== agxt-1 Serine--pyruvate aminotransferase, Caenorhabditis elegans [Q94055] ==

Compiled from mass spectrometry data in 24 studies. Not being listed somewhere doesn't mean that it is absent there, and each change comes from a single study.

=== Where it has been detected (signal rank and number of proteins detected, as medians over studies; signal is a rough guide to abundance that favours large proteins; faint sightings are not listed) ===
* young adult	#530 of 4900 (3 studies, 430 to 1300)
* dauer larva	#630 of 3100 (1 study)
* larva	#680 of 3300 (1 study)
* whole body	#990 of 4900 (6 studies, 350 to 1200)
* whole animal	#1000 of 4700 (4 studies, 660 to 1700)
* whole organism	#1200 of 4500 (5 studies, 820 to 1300)
* L4 larva	#850 of 1700 (1 study)
* intestine	#1100 of 2100 (1 study)
* adult worm	#1200 of 2100 (1 study)

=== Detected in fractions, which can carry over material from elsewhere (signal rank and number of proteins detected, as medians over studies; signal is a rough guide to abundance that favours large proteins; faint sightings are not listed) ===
* whole-animal lysate, insoluble fraction	#560 of 2700 (1 study)
* whole-animal lysate, soluble fraction	#710 of 4000 (1 study)
* whole animal, insoluble fraction	#1000 of 3900 (1 study)

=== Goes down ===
* day 6 vs day 0, wild type, in insoluble protein aggregates from Caenorhabditis elegans: 1.6x (n=3)
* added Hsp16.2 vs no added chaperone, in insoluble fraction of lysate from non-synchronized hsp-17 deletion Caenorhabditis elegans heated at 37 °C: 1.9x (n=4)

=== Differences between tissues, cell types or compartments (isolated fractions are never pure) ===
* gonad vs intestine, single-worm tissue, in Caenorhabditis elegans: 6x lower (n=6)
* gonad vs intestine, tissue pooled from five worms, in Caenorhabditis elegans: 12x lower (n=4)